## Pseudomonas putida ydfG (3-hydroxy acid dehydrogenase, NADP-dependent / malonic semialdehyde reductase) [Q88DG3]

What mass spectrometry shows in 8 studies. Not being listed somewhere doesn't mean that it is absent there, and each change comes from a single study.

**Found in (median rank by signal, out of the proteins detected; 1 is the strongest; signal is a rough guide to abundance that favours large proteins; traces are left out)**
  cultured cells [#650 of 2100 (8 studies, middle half 580 to 730)]

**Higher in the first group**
  engineered Pseudomonas putida KT2440 strain grown in M9 minimal medium | L-malate added to D-alanine vs D-alanine alone | 1.6× (n=3)
  Pseudomonas putida KT2440 strain HGL0640 cultured in M9 glucose medium | isoprenol vs no isoprenol | 2.3× (n=3)
  Pseudomonas putida KT2440 CRISPRi strains engineered for isoprenol production | CRISPRi PP_0814+PP_0815+PP_1506 vs control strain | 1.6× (n=3)

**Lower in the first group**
  Pseudomonas putida KT2440 cells | 50 uM PQQ vs DMSO, start-phase culture | 1.9× (n=4)